## Proteins of a mitochondrial fraction from non-embryogenic Carica papaya callus

Mitochondria were isolated from non-embryogenic papaya callus. Their proteins were extracted by TCA/acetone precipitation and measured by label-free data-independent mass spectrometry.

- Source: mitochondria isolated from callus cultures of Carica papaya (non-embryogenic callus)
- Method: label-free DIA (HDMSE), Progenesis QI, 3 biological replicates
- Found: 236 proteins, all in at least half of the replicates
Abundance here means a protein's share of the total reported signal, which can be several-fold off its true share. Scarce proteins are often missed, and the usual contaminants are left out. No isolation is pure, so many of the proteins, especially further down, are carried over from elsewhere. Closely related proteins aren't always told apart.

rank	gene_or_accession	description	share (%)
1	evm.model.supercontig_209.33	ketol-acid reductoisomerase, chloroplastic	7.4
2	evm.model.supercontig_131.66	malate dehydrogenase, mitochondrial	6.4
3	evm.model.supercontig_130.56	succinate dehydrogenase [ubiquinone] iron-sulfur subunit 2, mitochondrial	6.3
4	evm.model.supercontig_29.91	putative transferase At4g12130, mitochondrial	5.1
5	evm.model.supercontig_106.32	dihydrolipoyllysine-residue acetyltransferase component 2 of pyruvate dehydrogenase complex, mitochondrial-like	5.1
6	evm.model.supercontig_14.175		4.1
7	evm.model.supercontig_65.97	ATP synthase subunit beta, mitochondrial	3.1
8	evm.model.supercontig_532.4	aspartate aminotransferase, chloroplastic	2.8
9	evm.model.supercontig_20.137	L-ascorbate oxidase homolog	2.7
10	evm.model.supercontig_216.11	protein disulfide isomerase-like 1-4	2.3
11	evm.model.supercontig_8.201	Chaperonin CPN60-2, mitochondrial	2.3
12	evm.model.supercontig_146.65	dihydrolipoyl dehydrogenase 1, mitochondrial	2.2
13	evm.model.supercontig_25.180	GDSL esterase/lipase ESM1-like	1.9
14	evm.model.supercontig_1.398	heat shock cognate 70 kDa protein 2	1.8
15	evm.model.supercontig_87.76	aconitate hydratase, cytoplasmic	1.8
16	evm.model.supercontig_124.36	aldehyde dehydrogenase family 2 member B4, mitochondrial	1.6
17	evm.model.supercontig_23.137	3-hydroxyisobutyryl-CoA hydrolase-like protein 3, mitochondrial isoform X1	1.5
18	evm.model.supercontig_20.195	isocitrate dehydrogenase	1.5
19	evm.model.supercontig_25.192	alanine aminotransferase 2, mitochondrial	1.4
20	evm.model.supercontig_39.91		1.4
21	evm.model.supercontig_162.13	2-oxoglutarate dehydrogenase, mitochondrial-like	1.3
22	evm.model.supercontig_52.159	aspartate aminotransferase, mitochondrial	1.2
23	evm.model.supercontig_25.29	mitochondrial-processing peptidase subunit alpha-like	1.1
24	ACB20478.1	ATP synthase F1 subunit 1 (mitochondrion)	1.1
25	evm.model.supercontig_13.219	glutamate dehydrogenase 2	1
26	evm.model.supercontig_17.219	delta-1-pyrroline-5-carboxylate dehydrogenase 12A1, mitochondrial	0.98
27	evm.model.supercontig_130.34	glyceraldehyde-3-phosphate dehydrogenase, cytosolic	0.92
28	evm.model.supercontig_16.196	glyoxysomal fatty acid beta-oxidation multifunctional protein MFP-a	0.79
29	evm.model.supercontig_48.152	calreticulin	0.76
30	evm.model.supercontig_6.340	catalase isozyme 2	0.74
31	evm.model.supercontig_189.5	citrate synthase, mitochondrial	0.71
32	evm.model.supercontig_755.2	heat shock 70 kDa protein, mitochondrial-like	0.7
33	evm.model.supercontig_136.24	heat shock protein 90-6, mitochondrial	0.69
34	evm.model.supercontig_18.186	NAD-dependent malic enzyme 59 kDa isoform, mitochondrial	0.6
35	evm.model.supercontig_20.39	heat shock 70 kDa protein, mitochondrial	0.56
36	evm.model.supercontig_78.41	mitochondrial-processing peptidase subunit alpha-like	0.55
37	evm.model.supercontig_123.56	pyruvate dehydrogenase E1 component subunit beta-1, mitochondrial isoform X1	0.54
38	evm.model.supercontig_59.67	chaperonin CPN60-2, mitochondrial	0.52
39	evm.model.supercontig_6.23	mitochondrial outer membrane protein porin 2-like	0.51
40	evm.model.supercontig_132.67	germin-like protein subfamily 1 member 13	0.51
41	evm.model.supercontig_2231.1	monodehydroascorbate reductase 5, mitochondrial	0.51
42	evm.model.supercontig_51.115	glutamate dehydrogenase 1	0.5
43	evm.model.supercontig_6.105	succinate dehydrogenase [ubiquinone] flavoprotein subunit 1, mitochondrial	0.5
44	evm.model.supercontig_81.159	actin	0.46
45	evm.model.supercontig_5.272	mitochondrial outer membrane protein porin of 36 kDa	0.45
46	evm.model.supercontig_5.322	pyruvate dehydrogenase E1 component subunit alpha-1, mitochondrial	0.45
47	evm.model.supercontig_7.178	glycine dehydrogenase (decarboxylating), mitochondrial	0.44
48	evm.model.supercontig_3.118	dihydrolipoyllysine-residue acetyltransferase component 2 of pyruvate dehydrogenase complex, mitochondrial-like	0.43
49	evm.model.supercontig_97.109	epidermis-specific secreted glycoprotein EP1-like	0.4
50	evm.model.supercontig_14.163	probable mitochondrial-processing peptidase subunit beta, mitochondrial	0.38
51	evm.model.supercontig_64.100	protein disulfide-isomerase	0.37
52	evm.model.supercontig_998.4	heat shock protein 90-5, chloroplastic	0.37
53	evm.model.supercontig_32.93	succinate-semialdehyde dehydrogenase, mitochondrial	0.36
54	evm.model.supercontig_111.1	probable methyltransferase PMT2	0.36
55	evm.model.supercontig_9.120	elongation factor Tu, mitochondrial	0.36
56	evm.model.supercontig_8.291	gamma aminobutyrate transaminase 3, chloroplastic-like	0.33
57	evm.model.supercontig_147.19	peroxiredoxin-2F, mitochondrial	0.33
58	evm.model.supercontig_152.35	aspartic proteinase-like	0.32
59	evm.model.supercontig_770.2	carbonic anhydrase 2 isoform X2	0.31
60	evm.model.supercontig_27.118	fumarate hydratase 1, mitochondrial	0.31
61	evm.model.supercontig_1199.1	dihydrolipoyllysine-residue succinyltransferase component of 2-oxoglutarate dehydrogenase complex 2, mitochondrial-like	0.3
62	evm.model.supercontig_59.98	3-ketoacyl-CoA thiolase 2, peroxisomal	0.3
63	evm.model.supercontig_92.13	Exostosin-like protein	0.28
64	evm.model.supercontig_99.65	pyruvate dehydrogenase E1 component subunit beta-1, mitochondrial	0.27
65	evm.model.supercontig_155.13	V-type proton ATPase catalytic subunit A	0.24
66	evm.model.supercontig_97.106	epidermis-specific secreted glycoprotein EP1-like	0.24
67	evm.model.supercontig_78.23	hexokinase-1-like isoform X1	0.24
68	evm.model.supercontig_2.301	superoxide dismutase	0.23
69	evm.model.supercontig_70.82	mitochondrial phosphate carrier protein 3, mitochondrial-like	0.23
70	evm.model.supercontig_25.176	ATP synthase subunit gamma, mitochondrial	0.23
71	evm.model.supercontig_20.109	V-type proton ATPase subunit B 2-like	0.23
72	evm.model.supercontig_15.10	luminal-binding protein 5	0.23
73	evm.model.supercontig_135.6	glycine cleavage system H protein 2, mitochondrial-like	0.22
74	evm.model.supercontig_94.58	glycine-rich RNA-binding protein 2, mitochondrial	0.22
75	evm.model.supercontig_139.79	isovaleryl-CoA dehydrogenase, mitochondrial	0.21
76	evm.model.supercontig_161.12	chaperonin 60 subunit beta 2, chloroplastic	0.21
77	evm.model.supercontig_20.27	methylmalonate-semialdehyde dehydrogenase [acylating], mitochondrial	0.2
78	evm.model.supercontig_69.12	aldehyde dehydrogenase family 2 member B7, mitochondrial	0.2
79	evm.model.supercontig_33.99	alanine--glyoxylate aminotransferase 2 homolog 3, mitochondrial-like	0.2
80	evm.model.supercontig_1095.2	alpha-1,4-glucan-protein synthase	0.2
81	evm.model.supercontig_40.72	NADP-dependent malic enzyme	0.19
82	evm.model.supercontig_0.121	probable succinate--CoA ligase	0.19
83	evm.model.supercontig_145.12	pectinesterase 2	0.18
84	evm.model.supercontig_95.58	mitochondrial outer membrane protein porin 4	0.18
85	evm.model.supercontig_18.104	transketolase, chloroplastic	0.18
86	evm.model.supercontig_42.86	peroxidase N1-like	0.18
87	evm.model.supercontig_1516.1	PLAT domain-containing protein 3-like	0.17
88	evm.model.supercontig_77.83	persulfide dioxygenase ETHE1 homolog, mitochondrial	0.16
89	evm.model.supercontig_62.29	presequence protease 1, chloroplastic/mitochondrial-like	0.16
90	evm.model.supercontig_10.255	phospholipase D alpha 1	0.15
91	evm.model.supercontig_178.21	UTP--glucose-1-phosphate uridylyltransferase	0.14
92	evm.model.supercontig_38.67	transaldolase	0.14
93	evm.model.supercontig_165.35	succinate--CoA ligase	0.14
94	evm.model.supercontig_48.43	mitochondrial Rho GTPase 1 isoform X1	0.13
95	evm.model.supercontig_47.14	alcohol dehydrogenase 1B	0.13
96	evm.model.supercontig_21.158	cysteine protease	0.13
97	evm.model.supercontig_19.146	sorting and assembly machinery component 50 homolog	0.13
98	evm.model.supercontig_82.65	sucrose synthase Sus1	0.12
99	evm.model.supercontig_12.106	heat shock cognate protein 80-like	0.12
100	evm.model.supercontig_113.35	heat shock 70 kDa protein 6, chloroplastic	0.12
101	evm.model.supercontig_128.57	dihydrolipoyllysine-residue acetyltransferase component 1 of pyruvate dehydrogenase complex, mitochondrial isoform X1	0.12
102	evm.model.supercontig_25.179	inactive GDSL esterase/lipase-like protein 25	0.11
103	evm.TU.contig_31827.1	aspartyl protease AED3-like	0.11
104	evm.model.supercontig_106.86	D-3-phosphoglycerate dehydrogenase 1, chloroplastic-like	0.11
105	evm.model.supercontig_11.22	bifunctional L-3-cyanoalanine synthase/cysteine synthase 1, mitochondrial	0.11
106	evm.model.supercontig_8.57	succinate dehydrogenase subunit 5, mitochondrial	0.1
107	evm.model.supercontig_5.86	Enolase	0.1
108	evm.model.supercontig_283.2	PLAT domain-containing protein 3-like	0.098
109	evm.model.supercontig_883.2	ADP,ATP carrier protein 1, mitochondrial	0.092
110	evm.model.supercontig_119.51	mitochondrial dicarboxylate/tricarboxylate transporter DTC	0.091
111	evm.model.supercontig_52.65	NAD-dependent malic enzyme 1, mitochondrial	0.09
112	evm.model.supercontig_89.71	peroxisomal acyl-coenzyme A oxidase 1	0.09
113	evm.model.supercontig_157.51	glycine-rich RNA-binding protein 2, mitochondrial-like	0.089
114	evm.model.supercontig_116.77	NADH dehydrogenase [ubiquinone] iron-sulfur protein 1, mitochondrial	0.087
115	evm.model.supercontig_37.16	probable glucan 1,3-alpha-glucosidase	0.087
116	evm.model.supercontig_33.54	cytochrome P450 71B37-like	0.087
117	evm.model.supercontig_50.171	lipoamide acyltransferase component of branched-chain alpha-keto acid dehydrogenase complex, mitochondrial	0.086
118	evm.model.supercontig_26.36	hexokinase-2, chloroplastic	0.085
119	evm.model.supercontig_33.170	Mitochondrial glycoprotein	0.085
120	evm.TU.contig_29746.1	myrosinase 4-like	0.084
121	evm.model.supercontig_26.187	catalase isozyme 1	0.083
122	evm.model.supercontig_84.87	leucine-rich repeat receptor-like protein	0.082
123	evm.model.supercontig_9.374	shewanella-like protein phosphatase 2	0.081
124	evm.model.supercontig_129.41	malate dehydrogenase, glyoxysomal	0.081
125	evm.model.supercontig_65.85	fructose-bisphosphate aldolase 3, chloroplastic	0.078
126	evm.model.supercontig_162.16	peptidyl-prolyl cis-trans isomerase CYP19-3	0.076
127	evm.model.supercontig_129.14	serine hydroxymethyltransferase, mitochondrial	0.075
128	evm.model.supercontig_50.111	4-hydroxyphenylpyruvate dioxygenase	0.074
129	evm.model.supercontig_119.99	peroxidase 15	0.073
130	evm.model.supercontig_53.41	elongation factor 1-alpha	0.07
131	evm.model.supercontig_423.5	malate dehydrogenase, chloroplastic	0.068
132	evm.model.supercontig_92.119	isocitrate dehydrogenase	0.067
133	evm.model.supercontig_106.98	ATP synthase subunit delta', mitochondrial-like	0.067
134	evm.model.supercontig_103.89	beta-glucosidase bogh3b	0.067
135	evm.model.supercontig_78.75	aspartate aminotransferase, cytoplasmic	0.065
136	evm.model.supercontig_34.17	thiosulfate/3-mercaptopyruvate sulfurtransferase 1, mitochondrial-like isoform X2	0.06
137	evm.model.supercontig_62.22	prostaglandin reductase-3	0.059
138	evm.model.supercontig_136.72	subtilisin-like protease SBT5.3	0.057
139	evm.model.supercontig_145.18	Arginase	0.054
140	evm.model.supercontig_17.2	ornithine aminotransferase, mitochondrial	0.053
141	evm.model.supercontig_26.257	phospholipase D delta-like	0.051
142	evm.model.supercontig_130.13	cytochrome c1-2, heme protein, mitochondrial	0.05
143	evm.TU.contig_30992.3	plastid-lipid-associated protein, chloroplastic	0.05
144	evm.model.supercontig_2.184	semialdehyde dehydrogenase family protein	0.049
145	evm.model.supercontig_454.2	Mitochondrial glycoprotein	0.049
146	evm.model.supercontig_65.23	Chaperonin 60 Subunit Alpha 1	0.047
147	evm.model.supercontig_6.311	aconitate hydratase 1	0.047
148	evm.model.supercontig_25.49	beta-fructofuranosidase, insoluble isoenzyme CWINV1	0.047
149	evm.model.supercontig_178.15	isocitrate dehydrogenase	0.045
150	evm.model.supercontig_129.58	branched-chain amino acid aminotransferase 2, chloroplastic-like	0.043
151	evm.model.supercontig_115.27	biotin carboxylase 1, chloroplastic	0.041
152	evm.model.supercontig_50.64	citrate synthase, glyoxysomal	0.041
153	evm.model.supercontig_177.6	serine hydroxymethyltransferase 2, mitochondrial	0.039
154	evm.model.supercontig_3.161	caffeic acid 3-O-methyltransferase	0.037
155	evm.model.supercontig_80.53	3-deoxy-manno-octulosonate cytidylyltransferase, mitochondrial	0.037
156	evm.model.supercontig_161.10	5-methyltetrahydropteroyltriglutamate--homocysteine methyltransferase	0.036
157	evm.model.supercontig_514.3	phosphoglycerate kinase, cytosolic	0.035
158	evm.model.supercontig_203.3	glucan endo-1,3-beta-glucosidase, basic isoform-like	0.035
159	evm.model.supercontig_5.56	monodehydroascorbate reductase	0.034
160	evm.model.supercontig_12.301	aconitate hydratase, cytoplasmic-like	0.034
161	evm.model.supercontig_157.46	adenosylhomocysteinase	0.032
162	evm.model.supercontig_13.148	adenylate kinase 4	0.032
163	evm.model.supercontig_56.102	mitochondrial uncoupling protein 1	0.032
164	evm.model.supercontig_218.3	elongation factor G-1, mitochondrial	0.032
165	evm.model.supercontig_32.53	glyceraldehyde-3-phosphate dehydrogenase GAPCP2, chloroplastic	0.03
166	evm.model.supercontig_200.20	scopoletin glucosyltransferase-like	0.03
167	evm.model.supercontig_234.11	DNA-damage-repair/toleration protein DRT100-like	0.029
168	evm.model.supercontig_108.13	probable acyl-activating enzyme 5, peroxisomal	0.028
169	evm.model.supercontig_186.1	ADP-ribosylation factor 1	0.026
170	evm.TU.contig_30481.1	diaminopimelate epimerase, chloroplastic	0.025
171	evm.model.supercontig_309.3	glucose-6-phosphate isomerase 1, chloroplastic	0.024
172	evm.model.supercontig_64.164	endoplasmin homolog	0.024
173	evm.model.supercontig_87.102	aspartic proteinase A1-like	0.024
174	evm.model.supercontig_1.410	triosephosphate isomerase, cytosolic	0.024
175	evm.model.supercontig_52.87	glutathione reductase, chloroplastic	0.024
176	evm.model.supercontig_122.20	6-phosphogluconate dehydrogenase, decarboxylating 2, chloroplastic	0.024
177	evm.model.supercontig_96.26	aspartyl protease family protein 2	0.023
178	evm.model.supercontig_75.61	catalase isozyme 1	0.023
179	evm.model.supercontig_75.26	embryo-specific protein ATS3A	0.023
180	evm.model.supercontig_103.99	5-methyltetrahydropteroyltriglutamate--homocysteine methyltransferase-like	0.022
181	evm.model.supercontig_7.207	NADP-dependent malic enzyme	0.022
182	evm.model.supercontig_10.219	cytochrome c oxidase subunit 5b-1, mitochondrial isoform X1	0.021
183	evm.model.supercontig_0.141	ATP-dependent Clp protease proteolytic subunit 2, mitochondrial	0.02
184	ACB20498.1	ATPase subunit 8 (mitochondrion)	0.019
185	evm.model.supercontig_535.4	phosphoserine aminotransferase 2, chloroplastic	0.018
186	evm.TU.contig_39307.1	patellin-3-like	0.018
187	evm.model.supercontig_2869.3	pentatricopeptide repeat-containing protein At1g80270, mitochondrial-like	0.017
188	evm.model.supercontig_59.101	dihydroxy-acid dehydratase, chloroplastic	0.017
189	evm.model.supercontig_52.96	NADH dehydrogenase [ubiquinone] flavoprotein 2, mitochondrial	0.016
190	ACB20505.1	NADH dehydrogenase subunit 9 (mitochondrion)	0.016
191	evm.model.supercontig_17.9	peroxisomal (S)-2-hydroxy-acid oxidase	0.016
192	evm.model.supercontig_4.81		0.015
193	evm.model.supercontig_9.380	cysteine synthase, chloroplastic/chromoplastic	0.015
194	evm.model.supercontig_1420.2	subtilisin-like protease SBT3.5	0.015
195	evm.model.supercontig_247.4	mitochondrial import receptor subunit TOM40-1-like	0.015
196	evm.model.supercontig_71.59	mitochondrial carnitine/acylcarnitine carrier-like protein	0.015
197	evm.model.supercontig_83.66	ADP,ATP carrier protein 3, mitochondrial	0.015
198	evm.model.supercontig_5.274	Methyltransferase PMT9	0.014
199	evm.model.supercontig_59.92	probable pectate lyase 1	0.014
200	evm.TU.contig_46910.1	aldehyde dehydrogenase family 2 member B7, mitochondrial-like	0.014
201	evm.model.supercontig_123.48	gamma carbonic anhydrase 1, mitochondrial	0.014
202	evm.TU.contig_37837.1	Patellin-5 -like protein	0.013
203	evm.model.supercontig_9.318	probable hydroxyacylglutathione hydrolase 2, chloroplastic isoform X1	0.013
204	evm.model.supercontig_83.83	S-alkyl-thiohydroximate lyase SUR1	0.013
205	evm.TU.contig_43450.1	NAD-dependent malic enzyme 62 kDa isoform, mitochondrial	0.012
206	evm.model.supercontig_25.39	chaperonin CPN60-like 2, mitochondrial	0.012
207	evm.model.supercontig_36.33	probable N-succinyldiaminopimelate aminotransferase DapC	0.011
208	evm.model.supercontig_27.223	acetyl-CoA acetyltransferase, cytosolic 1	0.011
209	evm.model.supercontig_100.2	alanine--glyoxylate aminotransferase 2 homolog 1, mitochondrial	0.011
210	evm.model.supercontig_28.26	subtilisin-like protease SBT1.8	0.011
211	evm.TU.contig_38712.1	quinone oxidoreductase-like protein 2 homolog	0.01
212	evm.model.supercontig_46.134	NagB/RpiA/CoA transferase-like superfamily protein	0.0097
213	evm.model.supercontig_20.71	LL-diaminopimelate aminotransferase, chloroplastic isoform X2	0.0097
214	evm.model.supercontig_97.108	epidermis-specific secreted glycoprotein EP1-like	0.0096
215	evm.model.supercontig_6.191	Thioredoxin H-type	0.0093
216	evm.model.supercontig_78.33	profilin	0.0091
217	evm.TU.contig_44679.1	betaine aldehyde dehydrogenase 1, chloroplastic	0.0088
218	evm.model.supercontig_46.18	blue copper protein-like	0.0085
219	evm.model.supercontig_11.100	acyl-coenzyme A oxidase 4, peroxisomal	0.0083
220	evm.model.supercontig_2044.1	phosphoglycerate kinase, chloroplastic	0.0082
221	evm.model.supercontig_13.93	gamma carbonic anhydrase-like 2, mitochondrial	0.008
222	evm.model.supercontig_75.124	short-chain dehydrogenase reductase	0.007
223	evm.model.supercontig_2.45	actin-101	0.0069
224	evm.model.supercontig_58.105	multiple organellar RNA editing factor 1, mitochondrial	0.0067
225	evm.model.supercontig_84.70	ADP,ATP carrier protein, mitochondrial	0.0063
226	evm.model.supercontig_175.16	UPF0160 protein	0.0062
227	evm.TU.contig_31068.3	diaminopimelate epimerase, chloroplastic	0.0061
228	evm.model.supercontig_151.34	fumarate hydratase 1, mitochondrial	0.0054
229	evm.model.supercontig_198.20	glucose-6-phosphate/phosphate translocator 2, chloroplastic	0.0053
230	evm.model.supercontig_9.242	desiccation-related protein At2g46140	0.0048
231	evm.model.supercontig_54.82	7S vicilin	0.0036
232	evm.model.supercontig_97.56	thiamine thiazole synthase, chloroplastic	0.0035
233	evm.model.supercontig_29.188	3-isopropylmalate dehydratase small subunit 3-like	0.0019
234	evm.model.supercontig_166.32	ferredoxin--NADP reductase, root isozyme, chloroplastic	0.0017
235	evm.model.supercontig_1.156	UDP-arabinopyranose mutase 3	0.0013
236	evm.TU.contig_28829.1	glycoside hydrolase family 1 protein	0.00093

Tricarboxylic acid cycle and related matrix enzymes rank highly, among them malate dehydrogenase, succinate dehydrogenase, pyruvate dehydrogenase subunits and 2-oxoglutarate dehydrogenase. So do mitochondrial chaperonin CPN60 and the processing peptidase. Proteins annotated as plastidic, peroxisomal or cytosolic, such as GAPDH, are also present. The top-ranked protein is the plastidic ketol-acid reductoisomerase, so the fraction is enriched but clearly not pure. Values are each protein's share of the total signal, not absolute amounts.